Title: Os03g0610650 (Serpin-ZXA), Oryza sativa [Q75H81]

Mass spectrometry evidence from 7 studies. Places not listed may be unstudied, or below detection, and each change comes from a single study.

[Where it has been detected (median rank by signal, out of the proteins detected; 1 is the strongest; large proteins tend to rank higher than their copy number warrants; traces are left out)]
  seed [#380 of 6000 (1 study)]
  leaf (Oryza sativa with Magnaporthe oryzae) [#390 of 2300 (1 study)]
  shoot (Oryza sativa with Rhizoctonia solani) [#530 of 4300 (1 study)]
  shoot [#540 of 4300 (1 study)]
  leaf [#720 of 6200 (5 studies, 550 to 1800)]
  seedling [#620 of 4200 (1 study)]

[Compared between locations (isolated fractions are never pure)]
  Oryza sativa | seed vs leaf | 1.9-fold higher (n=3)